== Gallus gallus TANC1 – Tetratricopeptide repeat, ankyrin repeat and coiled-coil containing 1 [E1C607] ==

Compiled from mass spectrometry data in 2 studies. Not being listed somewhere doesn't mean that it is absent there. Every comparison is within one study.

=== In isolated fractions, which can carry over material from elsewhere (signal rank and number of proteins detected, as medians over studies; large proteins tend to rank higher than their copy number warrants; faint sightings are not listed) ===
DT40 cells, chromatin [#710 of 3800 (1 study)]

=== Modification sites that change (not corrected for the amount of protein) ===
S269 phosphorylation (E1C607): diapause (cold storage at 16 °C for about a week) vs fresh — chicken embryos (blastoderm) — 1.5-fold higher (n=3)
S269 phosphorylation (E1C607): 4 h incubation at 37.8 °C vs diapause — chicken embryos (blastoderm) — 1.5-fold lower (n=3)